**Proteins in the detergent-soluble nuclear fraction of uninduced human MB135 myoblasts (rows 1–365 of 4754)**

These are uninduced, vehicle-treated MB135 human myoblasts carrying a doxycycline-inducible expanded PABPN1 transgene. After the cytosol was removed, the remaining pellet was extracted with a buffer containing deoxycholate and Triton. That extract is the soluble nuclear fraction, and the leftover material is the insoluble pellet.

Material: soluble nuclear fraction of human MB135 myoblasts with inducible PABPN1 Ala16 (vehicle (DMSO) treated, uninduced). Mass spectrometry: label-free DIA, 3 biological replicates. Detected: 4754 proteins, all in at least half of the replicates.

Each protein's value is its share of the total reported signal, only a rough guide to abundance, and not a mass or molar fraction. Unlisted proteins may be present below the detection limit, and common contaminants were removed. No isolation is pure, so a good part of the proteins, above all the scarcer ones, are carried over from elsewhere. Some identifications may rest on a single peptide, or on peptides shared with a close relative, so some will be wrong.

| gene | abundance (ppm) | found in | known location |
| --- | --- | --- | --- |
| VIM | 140000 | 3/3 | cytoplasm and cytoskeleton |
| ACTB/ACTG1/ACTA1 | 120000 | 3/3 | cytoplasm and cytoskeleton |
| POTEI/ACTB/ACTG1/… | 72000 | 3/3 |  |
| DES | 31000 | 3/3 | cytoplasm and myofibril |
| LMNA | 30000 | 3/3 | nucleus and nucleoplasm |
| H4C1 | 27000 | 3/3 | nucleus and chromosome |
| LGALS1 | 19000 | 3/3 | secreted and extracellular space |
| H1-4/H1-2 | 17000 | 3/3 | nucleus and chromosome |
| ACTA1 | 14000 | 3/3 | cytoplasm and cytoskeleton |
| HNRNPA2B1 | 10000 | 3/3 | nucleus and nucleoplasm |
| H3-7 | 9800 | 3/3 | nucleus and chromosome |
| KRT8/VIM/DES/… | 8200 | 3/3 | cytoplasm and nucleus |
| GAPDH | 7200 | 3/3 | cytoplasm and cytosol |
| NES | 6100 | 3/3 |  |
| ACTN4/ACTN1 | 5900 | 3/3 | nucleus and cytoplasm |
| H1-5 | 5100 | 3/3 | nucleus and chromosome |
| NT5E | 5000 | 3/3 | cell membrane |
| HNRNPC | 4700 | 3/3 | nucleus |
| FN1 | 4400 | 3/3 | secreted and extracellular space |
| MYO1D | 4100 | 3/3 | cytoplasm and perikaryon |
| RPS27A | 3700 | 3/3 | cytoplasm and nucleus |
| HNRNPK | 3600 | 3/3 | cytoplasm and nucleus |
| TPM3/TPM2/TPM1/… | 3500 | 3/3 | cytoplasm and cytoskeleton |
| PLEC | 3200 | 3/3 | cytoplasm and cytoskeleton |
| HNRNPU | 3100 | 3/3 | nucleus and chromosome |
| EEF1A1/EEF1A2 | 3100 | 3/3 | cytoplasm and nucleus |
| HNRNPA3 | 3000 | 3/3 | nucleus |
| VDAC1 | 2900 | 3/3 | mitochondrion and cell membrane |
| DDX39A/DDX39B | 2900 | 3/3 | nucleus and cytoplasm |
| EPPK1/PLEC | 2900 | 3/3 | cytoplasm and cytoskeleton |
| TUBA4A/TUBA1C | 2700 | 3/3 | cytoplasm and cytoskeleton |
| H2BC11/H2BC18/H2BC9 | 2600 | 3/3 | nucleus and chromosome |
| LMO7 | 2600 | 3/3 |  |
| HNRNPA1 | 2600 | 3/3 | nucleus and cytoplasm |
| LMNB1 | 2600 | 3/3 | nucleus |
| HSPA8 | 2500 | 3/3 | cytoplasm and melanosome |
| HNRNPD | 2500 | 3/3 | nucleus and cytoplasm |
| HSPA5/HSPA8/HSPA2 | 2500 | 3/3 | endoplasmic reticulum and melanosome |
| CAV3/CAV1 | 2400 | 3/3 | Golgi and cell membrane |
| RBMX/RBMXL1 | 2300 | 3/3 | nucleus |
| ACTG2 | 2200 | 3/3 | cytoplasm and cytoskeleton |
| SRSF3 | 2200 | 3/3 | nucleus and cytoplasm |
| ACTN1/ACTN2 | 2100 | 3/3 | cytoplasm and cytoskeleton |
| PKM/PKLR | 2000 | 3/3 | cytoplasm and nucleus |
| HNRNPM | 2000 | 3/3 | nucleus and nucleolus |
| PPIA | 2000 | 3/3 | cytoplasm and secreted |
| HNRNPR/SYNCRIP | 1900 | 3/3 | nucleus and microsome |
| H2BC18/H2BC9 | 1900 | 3/3 | nucleus and chromosome |
| HNRNPH1/HNRNPF | 1800 | 3/3 | nucleus and nucleoplasm |
| MYH9 | 1800 | 3/3 | cytoplasm and cytoskeleton |
| VDAC3 | 1800 | 3/3 | mitochondrion and membrane |
| DHX9 | 1700 | 3/3 | nucleus and nucleoplasm |
| ANPEP | 1600 | 3/3 | cell membrane |
| RAN | 1600 | 3/3 | nucleus and cytoplasm |
| HNRNPL | 1600 | 3/3 | nucleus and nucleoplasm |
| SRSF7 | 1600 | 3/3 | nucleus and cytoplasm |
| RPL22 | 1600 | 3/3 | cytoplasm |
| NPM1 | 1500 | 3/3 | nucleus and nucleolus |
| FLNA | 1500 | 3/3 | cytoplasm and cell cortex |
| HNRNPH3 | 1500 | 3/3 | nucleus |
| TUBA1C | 1400 | 3/3 | cytoplasm and cytoskeleton |
| NEXN | 1400 | 3/3 | cytoplasm and cytoskeleton |
| LMNB2 | 1400 | 3/3 | nucleus |
| SFPQ | 1300 | 3/3 | nucleus and cytoplasm |
| RACK1 | 1300 | 3/3 | cell membrane and cytoplasm |
| TPI1 | 1300 | 3/3 | cytoplasm |
| RPS14 | 1300 | 3/3 | cytoplasm and nucleus |
| ILF3 | 1300 | 3/3 | nucleus and nucleolus |
| HMGA1 | 1300 | 3/3 | nucleus and chromosome |
| CAV1 | 1300 | 3/3 | Golgi and cell membrane |
| CFL1/CFL2 | 1300 | 3/3 | nucleus and cytoplasm |
| ANXA2 | 1300 | 3/3 | secreted and extracellular space |
| NONO | 1200 | 3/3 | nucleus and nucleolus |
| VDAC2 | 1200 | 3/3 | mitochondrion and membrane |
| HSP90AA1/HSP90AB1 | 1200 | 3/3 | nucleus and cytoplasm |
| IQGAP1 | 1200 | 3/3 | cell membrane and nucleus |
| TMPO | 1200 | 3/3 | nucleus and chromosome |
| ELAVL1 | 1200 | 3/3 | cytoplasm and nucleus |
| SYNCRIP | 1200 | 3/3 | cytoplasm and microsome |
| H3C1/H3-3A/H3C15 | 1200 | 3/3 | nucleus and chromosome |
| FUS/TAF15 | 1200 | 3/3 | nucleus |
| DDX3X | 1200 | 3/3 | cell membrane and nucleus |
| RPS3 | 1100 | 3/3 | cytoplasm and nucleus |
| ALDOA | 1100 | 3/3 | cytoplasm and myofibril |
| TUBB4A/TUBB/TUBB4B/… | 1100 | 3/3 | cytoplasm and cytoskeleton |
| SNRNP200 | 1100 | 3/3 | nucleus |
| EZR/MSN/RDX | 1100 | 3/3 | apical cell membrane and cell projection |
| RPSA | 1100 | 3/3 | cell membrane and cytoplasm |
| ACTBL2 | 1100 | 3/3 | cytoplasm and cytoskeleton |
| RPS18 | 1100 | 3/3 | cytoplasm |
| MYL9 | 1100 | 3/3 | cytoplasm and cytoskeleton |
| ENO1 | 1000 | 3/3 | cytoplasm and cell membrane |
| RPS28 | 1000 | 3/3 | cytoplasm and cytosol |
| SNRNP70 | 1000 | 3/3 | nucleus and nucleoplasm |
| YWHAQ/YWHAB/YWHAG/… | 990 | 3/3 | cytoplasm |
| ILF2 | 980 | 3/3 | nucleus and nucleolus |
| SRSF1 | 960 | 3/3 | cytoplasm and nucleus |
| PFN1 | 950 | 3/3 | cytoplasm and cytoskeleton |
| TRIM28 | 950 | 3/3 | nucleus |
| ARPC4 | 930 | 3/3 | cytoplasm and cytoskeleton |
| MYL12B/MYL12A | 920 | 3/3 |  |
| MATR3 | 920 | 3/3 | nucleus |
| FBLL1 | 920 | 3/3 | nucleus and nucleolus |
| ANXA5 | 910 | 3/3 |  |
| MYL6 | 880 | 3/3 |  |
| HNRNPDL | 860 | 3/3 | nucleus and cytoplasm |
| LDHA | 860 | 3/3 | cytoplasm |
| SP110 | 860 | 3/3 | nucleus |
| CTSD | 860 | 3/3 | lysosome and melanosome |
| TPM2/TPM1 | 860 | 3/3 | cytoplasm and cytoskeleton |
| MT-CO2 | 850 | 3/3 | mitochondrion |
| RPL27A | 840 | 3/3 | cytoplasm |
| HNRNPUL2 | 840 | 3/3 | nucleus |
| HP1BP3 | 840 | 3/3 | nucleus and chromosome |
| RPS9 | 820 | 3/3 | cytoplasm and nucleus |
| SNRPE | 820 | 3/3 | cytoplasm and cytosol |
| SYNPO2 | 820 | 3/3 | nucleus and cytoplasm |
| TUBB/TUBB3/TUBB2A | 820 | 3/3 | cytoplasm and cytoskeleton |
| SNRPD3 | 790 | 3/3 | cytoplasm and cytosol |
| CALD1 | 790 | 3/3 | cytoplasm and cytoskeleton |
| MYADM | 780 | 3/3 | membrane |
| DDX5/DDX17 | 780 | 3/3 | nucleus and nucleolus |
| AHNAK | 780 | 3/3 | nucleus |
| HNRNPAB | 780 | 3/3 | nucleus and cytoplasm |
| PDLIM7 | 780 | 3/3 | cytoplasm and cytoskeleton |
| RPS8 | 770 | 3/3 | cytoplasm and membrane |
| SPTBN1 | 770 | 3/3 | cytoplasm and cytoskeleton |
| SF3B1 | 770 | 3/3 | nucleus |
| SNRPB | 750 | 3/3 | cytoplasm and cytosol |
| SLC25A5/SLC25A6 | 750 | 3/3 | mitochondrion and membrane |
| SNRPD2 | 740 | 3/3 | cytoplasm and cytosol |
| CAPZB | 740 | 3/3 | cytoplasm and cytoskeleton |
| HSP90B1 | 730 | 3/3 | endoplasmic reticulum and sarcoplasmic reticulum lumen |
| NCL | 730 | 3/3 | nucleus and nucleolus |
| MYL6B/MYL6 | 720 | 3/3 |  |
| SPTAN1 | 710 | 3/3 | cytoplasm and cytoskeleton |
| LIMA1 | 710 | 3/3 | cytoplasm and cell junction |
| PDLIM3 | 710 | 3/3 | cytoplasm and myofibril |
| RPS10 | 700 | 3/3 | cytoplasm and nucleus |
| EMD | 700 | 3/3 | nucleus |
| CORO1C | 700 | 3/3 | cell membrane and cell projection |
| RPS13 | 700 | 3/3 | cytoplasm and nucleus |
| HSPG2 | 690 | 3/3 | secreted and extracellular space |
| THRAP3 | 680 | 3/3 | nucleus and nucleoplasm |
| HSP90AB1 | 680 | 3/3 | cytoplasm and melanosome |
| FLNC | 680 | 3/3 | cytoplasm and membrane |
| PTBP1 | 680 | 3/3 | nucleus |
| RPS25 | 670 | 3/3 | cytoplasm |
| CD44 | 670 | 3/3 | cell membrane and cell projection |
| IMMT | 660 | 3/3 | mitochondrion |
| SERPINH1 | 660 | 3/3 | endoplasmic reticulum |
| HNRNPA0 | 640 | 3/3 | nucleus |
| PRPF8 | 640 | 3/3 | nucleus |
| PGK1 | 640 | 3/3 | cytoplasm and cytosol |
| CTSZ | 630 | 3/3 | lysosome |
| HDAC1/HDAC2 | 630 | 3/3 | nucleus |
| SARNP | 620 | 3/3 | nucleus |
| BCLAF1 | 620 | 3/3 | cytoplasm and nucleus |
| RTN4 | 620 | 3/3 | endoplasmic reticulum and cell membrane |
| COX4I1 | 620 | 3/3 | mitochondrion |
| SNU13 | 610 | 3/3 | nucleus and nucleolus |
| KHDRBS3/KHDRBS1/KHDRBS2 | 600 | 3/3 | nucleus |
| CAVIN1 | 600 | 3/3 | membrane and caveola |
| RPS2 | 600 | 3/3 | cytoplasm and nucleus |
| RPS4X | 600 | 3/3 | cytoplasm and nucleus |
| LASP1 | 600 | 3/3 | cytoplasm and cell cortex |
| RPS16 | 600 | 3/3 | cytoplasm and nucleus |
| PDLIM4 | 590 | 3/3 | cytoplasm and cytoskeleton |
| RPL11 | 590 | 3/3 | nucleus and nucleolus |
| PDCD11 | 590 | 3/3 | nucleus and nucleolus |
| HSPB1 | 590 | 3/3 | cytoplasm and nucleus |
| SF3B3 | 590 | 3/3 | nucleus |
| SF3B2 | 580 | 3/3 | nucleus |
| CDH13 | 570 | 3/3 | cell membrane and cytoplasm |
| THBS1 | 570 | 3/3 | secreted and cell surface |
| RPL7 | 570 | 3/3 | cytoplasm |
| ACTR3 | 570 | 3/3 | cytoplasm and cytoskeleton |
| PPIB | 560 | 3/3 | virion and endoplasmic reticulum |
| ALPL | 560 | 3/3 | cell membrane and extracellular vesicle membrane |
| HK1 | 550 | 3/3 | mitochondrion and cytoplasm |
| H2AC11/H2AC7/H2AC20/… | 550 | 3/3 | nucleus and chromosome |
| PABPN1 | 550 | 3/3 | nucleus and cytoplasm |
| NUMA1 | 550 | 3/3 | nucleus and nucleoplasm |
| PDIA3 | 550 | 3/3 | endoplasmic reticulum and melanosome |
| RPS11 | 540 | 3/3 | cytoplasm and nucleus |
| CAPZA2/CAPZA1 | 530 | 3/3 |  |
| DEK | 530 | 3/3 | nucleus |
| TPM4 | 530 | 3/3 | cytoplasm and cytoskeleton |
| MAGOH/MAGOHB | 530 | 3/3 | nucleus and cytoplasm |
| PRDX1 | 530 | 3/3 | cytoplasm and melanosome |
| SF3A1 | 520 | 3/3 | nucleus |
| RPS21 | 520 | 3/3 | cytoplasm and cytosol |
| ERH | 520 | 3/3 | nucleus |
| PRKDC | 520 | 3/3 | nucleus and nucleolus |
| PSIP1/HDGF/HDGFL2/… | 510 | 3/3 | nucleus |
| RSL1D1 | 510 | 3/3 | nucleus and nucleolus |
| WDR1 | 500 | 3/3 | cytoplasm and cytoskeleton |
| SRSF4/SRSF5/SRSF6 | 500 | 3/3 | nucleus |
| PABPC4 | 500 | 3/3 | cytoplasm |
| RBM14 | 500 | 3/3 | nucleus and nucleolus |
| PPP1CC/PPP1CA/PPP1CB | 500 | 3/3 | cytoplasm and nucleus |
| PCBP1 | 490 | 3/3 | nucleus and cytoplasm |
| PCBP2 | 490 | 3/3 | nucleus and cytoplasm |
| C10orf67 | 490 | 3/3 | mitochondrion |
| RPS6 | 490 | 3/3 | cytoplasm and nucleus |
| NUP98 | 490 | 3/3 | nucleus and nuclear pore complex |
| RPL18 | 490 | 3/3 | cytoplasm and cytosol |
| RPL13 | 490 | 3/3 | cytoplasm |
| FLNB/FLNA/FLNC | 480 | 3/3 | cytoplasm and cell cortex |
| RPS19 | 480 | 3/3 | cytoplasm and nucleus |
| RALY | 480 | 3/3 | nucleus |
| NOP58 | 480 | 3/3 | nucleus and nucleolus |
| PCBP3/PCBP2 | 480 | 3/3 | cytoplasm |
| CALR | 470 | 3/3 | endoplasmic reticulum and cytoplasm |
| RPL4 | 470 | 3/3 | cytoplasm |
| ALYREF | 470 | 3/3 | nucleus and cytoplasm |
| ABCB6 | 470 | 3/3 | cell membrane and mitochondrion |
| API5 | 460 | 3/3 | nucleus and cytoplasm |
| PALLD | 460 | 3/3 | cytoplasm and cytoskeleton |
| RPS7 | 460 | 3/3 | cytoplasm and cytoskeleton |
| RPS5 | 460 | 3/3 | cytoplasm and nucleus |
| RPL29 | 460 | 3/3 | cytoplasm |
| YWHAE | 460 | 3/3 | nucleus and cytoplasm |
| DBN1 | 460 | 3/3 | cytoplasm and cell projection |
| RPL6 | 460 | 3/3 | cytoplasm and cytosol |
| ACTR2 | 460 | 3/3 | cytoplasm and cytoskeleton |
| HADHB | 460 | 3/3 | mitochondrion and endoplasmic reticulum |
| U2AF2 | 450 | 3/3 | nucleus |
| XIRP1 | 450 | 3/3 | cell junction and adherens junction |
| YIF1A | 450 | 2/3 | endoplasmic reticulum and Golgi |
| TLN1/TLN2 | 450 | 3/3 | cell projection and ruffle membrane |
| EFTUD2 | 450 | 3/3 | nucleus |
| POLR1G | 450 | 3/3 | nucleus and nucleolus |
| CTTN | 440 | 3/3 | cytoplasm and cytoskeleton |
| EIF4A3 | 440 | 3/3 | nucleus and cytoplasm |
| RPS27L | 440 | 3/3 |  |
| MSN | 440 | 3/3 | cell membrane and cytoplasm |
| SRSF10 | 440 | 3/3 | nucleus and cytoplasm |
| NUP155 | 440 | 3/3 | nucleus and nuclear pore complex |
| SMARCA2/SMARCA4 | 440 | 3/3 | nucleus |
| P4HB | 440 | 3/3 | endoplasmic reticulum and melanosome |
| PRDX6 | 440 | 3/3 | cytoplasm and lysosome |
| NME2P1/NME1/NME2 | 430 | 3/3 |  |
| YBX1 | 430 | 3/3 | cytoplasm and nucleus |
| XRCC6 | 430 | 3/3 | nucleus and chromosome |
| CYBRD1 | 430 | 3/3 | cell membrane and apical cell membrane |
| NUP205 | 430 | 3/3 | nucleus and nuclear pore complex |
| RPL7A | 430 | 3/3 | cytoplasm |
| CLIC4 | 430 | 3/3 | cytoplasm and cytoskeleton |
| MACROH2A1 | 430 | 3/3 | nucleus and chromosome |
| SF3B6 | 420 | 3/3 | nucleus |
| TNS1 | 420 | 3/3 | cell surface and cell junction |
| SYNE1 | 420 | 3/3 | nucleus and cytoplasm |
| PABPC1 | 420 | 3/3 | cytoplasm and stress granule |
| SUMO3/SUMO2/SUMO4 | 420 | 3/3 | cytoplasm and nucleus |
| STRBP | 410 | 3/3 | cytoplasm |
| GSN | 410 | 3/3 | cytoplasm and cytoskeleton |
| ANXA6 | 410 | 3/3 | cytoplasm and melanosome |
| HSPA1A/HSPA1B/HSPA1L | 410 | 3/3 | cytoplasm and nucleus |
| RANBP2 | 410 | 3/3 | nucleus and nuclear pore complex |
| SLC25A3 | 410 | 3/3 | mitochondrion |
| ATP5F1A | 410 | 3/3 | mitochondrion and cell membrane |
| CLIC1 | 410 | 3/3 | nucleus and cytoplasm |
| SAFB | 410 | 3/3 | nucleus |
| KHDRBS1 | 400 | 3/3 | nucleus and cytoplasm |
| RPS23 | 400 | 3/3 | cytoplasm and cytosol |
| MGST1 | 400 | 3/3 | endoplasmic reticulum and mitochondrion |
| MGST3 | 400 | 3/3 | mitochondrion |
| TOP2A/TOP2B | 400 | 3/3 | cytoplasm and nucleus |
| PGAM1 | 400 | 3/3 |  |
| YWHAG | 400 | 3/3 | cytoplasm and cytosol |
| TAGLN2 | 400 | 3/3 |  |
| SRRM2 | 400 | 3/3 | nucleus |
| CLTC | 400 | 3/3 | cytoplasmic vesicle membrane and membrane |
| FAU | 400 | 3/3 | cytoplasm and nucleus |
| GAR1 | 400 | 3/3 | nucleus and nucleolus |
| DDX21 | 390 | 3/3 | nucleus and nucleolus |
| DDX39B | 390 | 3/3 | nucleus and cytoplasm |
| RPS12 | 390 | 3/3 | cytoplasm and nucleus |
| HNRNPH2 | 390 | 3/3 | nucleus and nucleoplasm |
| DAZAP1 | 390 | 3/3 | cytoplasm and nucleus |
| G3BP1 | 390 | 3/3 | cytoplasm and cytosol |
| TRA2B | 390 | 3/3 | nucleus |
| GTF2I | 390 | 3/3 | cytoplasm and nucleus |
| RPL14 | 390 | 3/3 | cytoplasm |
| H2AZ1/H2AZ2 | 380 | 3/3 | nucleus and chromosome |
| YWHAZ | 380 | 3/3 | cytoplasm and melanosome |
| CRIP2 | 380 | 3/3 |  |
| SNRPF | 380 | 3/3 | cytoplasm and cytosol |
| CORO6/CORO1C | 380 | 3/3 |  |
| RPS17 | 380 | 3/3 | cytoplasm and nucleus |
| RPL19 | 370 | 3/3 | cytoplasm |
| SMARCB1 | 370 | 3/3 | nucleus |
| NUP93 | 370 | 3/3 | nucleus and nuclear pore complex |
| ATP5F1B | 370 | 3/3 | mitochondrion |
| RPL31 | 370 | 3/3 | cytoplasm |
| CSRP2 | 370 | 3/3 | nucleus |
| CKAP4 | 370 | 3/3 | endoplasmic reticulum and cell membrane |
| SNRPGP15/SNRPG | 370 | 3/3 | nucleus |
| EEF2/EFTUD2 | 360 | 3/3 | cytoplasm and nucleus |
| PARP1 | 360 | 3/3 | chromosome and nucleus |
| KPNB1 | 360 | 3/3 | cytoplasm and nucleus |
| GNAI2/GNAI3/GNAI1 | 360 | 3/3 | cytoplasm and cytoskeleton |
| QKI | 360 | 3/3 | nucleus and cytoplasm |
| RPN1 | 360 | 3/3 | endoplasmic reticulum and melanosome |
| PRPF19 | 360 | 3/3 | nucleus and nucleoplasm |
| CAVIN2 | 360 | 3/3 | cytoplasm and cytosol |
| CAPZA1 | 350 | 3/3 | cytoplasm and cytoskeleton |
| DDX17 | 350 | 3/3 | nucleus and nucleolus |
| ARPC2 | 350 | 3/3 | cytoplasm and cytoskeleton |
| RAB3A/RAB3B/RAB4A/… | 350 | 2/3 | cytoplasm and cytosol |
| RPL30 | 350 | 3/3 | cytoplasm |
| RPL17 | 350 | 3/3 | cytoplasm |
| GLIPR2 | 350 | 3/3 | Golgi |
| EHD2 | 350 | 3/3 | cell membrane and membrane |
| NXF1 | 350 | 3/3 | nucleus and nucleoplasm |
| RPL13A | 350 | 3/3 | cytoplasm |
| EIF4A1/EIF4A2 | 350 | 3/3 | cytoplasm and perinuclear region |
| CFL2 | 350 | 3/3 | nucleus and cytoplasm |
| DDX50/DDX21 | 340 | 3/3 | nucleus and nucleolus |
| XRCC5 | 340 | 3/3 | nucleus and nucleolus |
| VCP | 340 | 3/3 | cytoplasm and cytosol |
| VCL | 340 | 3/3 | cell membrane and cell junction |
| HMGB1 | 340 | 3/3 | nucleus and chromosome |
| TNKS1BP1 | 340 | 3/3 | nucleus and cytoplasm |
| BSG | 340 | 3/3 | melanosome and cell membrane |
| SAFB2/SAFB | 340 | 3/3 | cytoplasm and nucleus |
| FXR1/FXR2/FMR1 | 340 | 3/3 | cytoplasm and cytoplasmic ribonucleoprotein granule |
| TOP1 | 330 | 3/3 | nucleus and nucleolus |
| ARPC5 | 330 | 3/3 | cytoplasm and cytoskeleton |
| NNMT | 330 | 3/3 | cytoplasm |
| SF1 | 330 | 3/3 | nucleus |
| RPL28 | 320 | 3/3 | cytoplasm |
| RAB13/RAB15/RAB8A/… | 320 | 3/3 | cell membrane and cytoplasmic vesicle membrane |
| KIF23 | 320 | 3/3 | nucleus and cytoplasm |
| RPS15A | 320 | 3/3 | cytoplasm and nucleus |
| HADHA | 320 | 3/3 | mitochondrion |
| RBM8A | 320 | 3/3 | nucleus and cytoplasm |
| STOML2 | 320 | 3/3 | cell membrane and mitochondrion |
| RPL38 | 320 | 3/3 | cytoplasm |
| RPL36 | 320 | 3/3 | cytoplasm and cytosol |
| RPL26/RPL26L1 | 320 | 3/3 | cytoplasm |
| RNPS1 | 320 | 3/3 | nucleus and cytoplasm |
| ZC3H14 | 320 | 3/3 | nucleus and cytoplasm |
| SNRPA1 | 310 | 3/3 | nucleus |
| NOP56 | 310 | 3/3 | nucleus and nucleolus |
| MYL1 | 310 | 3/3 |  |
| RPS6KA3 | 310 | 3/3 | nucleus and cytoplasm |
| PPP1CA | 310 | 3/3 | cytoplasm and nucleus |
| PALM2AKAP2 | 310 | 3/3 | apical cell membrane |
| MRE11 | 310 | 3/3 | nucleus and chromosome |
| DDX23 | 310 | 3/3 | nucleus and chromosome |
| PPP1CB | 310 | 3/3 | cytoplasm and nucleus |
| RBBP4/RBBP7 | 300 | 3/3 | nucleus and chromosome |
| RBM3 | 300 | 3/3 | nucleus and cytoplasm |
| SNRPD1 | 300 | 3/3 | cytoplasm and cytosol |
| ZMYND8 | 300 | 3/3 | nucleus and chromosome |
| TMEM43 | 300 | 3/3 | endoplasmic reticulum and nucleus |
| PSMC5/AFG2A | 300 | 3/3 | cytoplasm and nucleus |
| DHX15 | 300 | 3/3 | nucleus and nucleolus |
| CNN3 | 300 | 3/3 |  |
| HMGB2 | 300 | 3/3 | nucleus and chromosome |
| HNRNPF | 300 | 3/3 | nucleus and nucleoplasm |
| MTA2 | 300 | 3/3 | nucleus |
| FBL | 290 | 3/3 | nucleus and nucleolus |

Lamin A/C, linker and core histones, and many hnRNPs (A2/B1, C, K, U) mark nuclear content. Even so, vimentin, actin and desmin dominate the top, and nestin is also high. VDAC1, caveolin and fibronectin also appear, so this detergent extract also carries cytoskeletal, mitochondrial, membrane and extracellular matrix material. It should be read as a crude nuclear-enriched fraction.